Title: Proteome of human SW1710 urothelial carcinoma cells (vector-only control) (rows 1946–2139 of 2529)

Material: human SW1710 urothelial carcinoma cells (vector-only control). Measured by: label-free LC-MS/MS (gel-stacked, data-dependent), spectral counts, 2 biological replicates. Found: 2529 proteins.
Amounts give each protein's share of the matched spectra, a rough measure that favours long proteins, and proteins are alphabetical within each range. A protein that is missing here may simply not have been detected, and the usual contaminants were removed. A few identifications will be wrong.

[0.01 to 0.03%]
symbol	accession
ABCA3	Q99758
ABI1	Q8IZP0
ABLIM1	O14639
ACAD10	Q6JQN1
ACOT9	Q9Y305
AGTRAP	Q6RW13
AHCTF1	Q8WYP5
AKR1C1	Q04828
ALYREF	Q86V81
AMDHD2	Q9Y303
ANKRD17	O75179
ARHGEF2	Q92974
ARMCX3	Q9UH62
ARSL	P51690
ASL	P04424
ATP13A1	Q9HD20
ATP5ME	P56385
ATP5MK	Q96IX5
BANF1	O75531
BCKDHB	P21953
CARM1	Q86X55
CDK5	Q00535
CERS2	Q96G23
CHCHD3	Q9NX63
CIRBP	Q14011
CISD1	Q9NZ45
COL4A2	P08572
COPS8	Q99627
COX11	Q9Y6N1
COX4I1	P13073
COX5A	P20674
CTDP1	Q9Y5B0
CWF19L1	Q69YN2
CYCS	P99999
CYRIB	Q9NUQ9
DDAH2	O95865
DDX56	Q9NY93
DHX38	Q92620
DNAJC7	Q99615
DNAJC8	O75937
DNPEP	Q9ULA0
DOCK10	Q96BY6
DOLPP1	Q86YN1
ECE1	P42892
ECI2	O75521
EEF1B2	P24534
EEF2K	O00418
EIF1AY	O14602
ELMO2	Q96JJ3
EMD	P50402
ENDOD1	O94919
EPDR1	Q9UM22
EXOC2	Q96KP1
EXOSC7	Q15024
FAF2	Q96CS3
FAH	P16930
FAM114A2	Q9NRY5
FAM98A	Q8NCA5
FEN1	P39748
GALNT14	Q96FL9
GEMIN4	P57678
GHITM	Q9H3K2
GNPAT	O15228
H2AZ1	P0C0S5
HAX1	O00165
HEXB	P07686
HGS	O14964
HIP1	O00291
HIP1R	O75146
HNF1B	P35680
IGSF3	O75054
IK	Q13123
ITM2B	Q9Y287
KDELR1	P24390
KDELR2	P33947
KHDRBS1	Q07666
KIF2A	O00139
KRT7	P08729
LAMA1	P25391
LAMP1	P11279
LAMTOR1	Q6IAA8
LBR	Q14739
LEMD2	Q8NC56
LMAN2L	Q9H0V9
LRPAP1	P30533
LRRC1	Q9BTT6
LYPLA1	O75608
MAK16	Q9BXY0
MED12	Q93074
MPDU1	O75352
MRPL14	Q6P1L8
MRPL4	Q9BYD3
MRPL43	Q8N983
MRPS17	Q9Y2R5
MRPS34	P82930
MYDGF	Q969H8
NAE1	Q13564
NAXE	Q8NCW5
NDUFA4	O00483
NELFCD	Q8IXH7
NR2F2	P24468
NUDT16L1	Q9BRJ7
NUP43	Q8NFH3
NXN	Q6DKJ4
OGDHL	Q9ULD0
PABPN1	Q86U42
PAPSS1	O43252
PARP14	Q460N5
PARS2	Q7L3T8
PBDC1	Q9BVG4
PHF3	Q92576
PI4KA	P42356
PKP4	Q99569
PLP2	Q04941
PNN	Q9H307
POLR2C	P19387
PPIC	P45877
PPIE	Q9UNP9
PPIL4	Q8WUA2
PPP1R7	Q15435
PPP4C	P60510
PPP4R1	Q8TF05
PRMT5	O14744
PSMD14	O00487
PTGR1	Q14914
PTPMT1	Q8WUK0
PTPN11	Q06124
PTRH2	Q9Y3E5
PXMP2	Q9NR77
RANBP1	P43487
RBM45	Q8IUH3
RBMS1	P29558
RBX1	P62877
RDH11	Q8TC12
RELCH	Q9P260
RETSAT	Q6NUM9
RPL14	P50914
RPL21	P46778
RPL37A	P61513
RPL7L1	Q6DKI1
RPS15	P62841
RSF1	Q96T23
SCRN1	Q12765
SDF4	Q9BRK5
SEC24A	O95486
SEC61B	P60468
SERBP1	Q8NC51
SLC25A17	O43808
SLC29A1	Q99808
SLC35A4	L0R6Q1
SMARCE1	Q969G3
SNRPE	P62304
SNX2	O60749
SNX6	Q9UNH7
SPP1	P10451
SPRYD7	Q5W111
SRPRA	P08240
SSR1	P43307
STXBP3	O00186
SURF1	Q15526
TFAM	Q00059
TGOLN2	O43493
THEM6	Q8WUY1
TINAGL1	Q9GZM7
TMBIM6	P55061
TMED9	Q9BVK6
TMEM33	P57088
TNS3	Q68CZ2
TPD52L2	O43399
TSR1	Q2NL82
TUBA1C	Q9BQE3
TUBB3	Q13509
TXNDC17	Q9BRA2
TXNL1	O43396
UHRF1	Q96T88
URB1	O60287
VAMP7	P51809
WDR4	P57081
WDR82	Q6UXN9
WLS	Q5T9L3
XXYLT1	Q8NBI6
ZC3H14	Q6PJT7
ZRANB2	O95218

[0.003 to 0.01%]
gene_name	accession
CUL2	Q13617
DNM1	Q05193
DOCK1	Q14185
FKBP11	Q9NYL4
KLC2	Q9H0B6
NBAS	A2RRP1
PKN1	Q16512
SELENOO	Q9BVL4
TELO2	Q9Y4R8
XRN1	Q8IZH2
ZC3H7A	Q8IWR0